# NSUN5 NOP2/Sun RNA methyltransferase 5 in Gallus gallus

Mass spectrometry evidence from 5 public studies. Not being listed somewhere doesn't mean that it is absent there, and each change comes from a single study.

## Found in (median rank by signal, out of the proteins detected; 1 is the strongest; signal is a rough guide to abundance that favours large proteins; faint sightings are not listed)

• midbrain: #1100 of 5800 (1 study)
• DT40 cells: #1600 of 5100 (2 studies, 1300 to 2000)
• embryonic fibroblasts: #1300 of 2300 (1 study)
• chondrogenic micromass culture: #3500 of 5900 (1 study)

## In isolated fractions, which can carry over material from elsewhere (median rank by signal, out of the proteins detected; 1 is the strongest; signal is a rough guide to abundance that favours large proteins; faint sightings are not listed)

• DT40 cells, chromatin: #940 of 4200 (1 study)

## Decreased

• chondrogenic micromass cultures from chicken embryonic limb bud chondroprogenitor cells | day 6 vs day 1 of chondrogenic culture | 1.9-fold (n=3)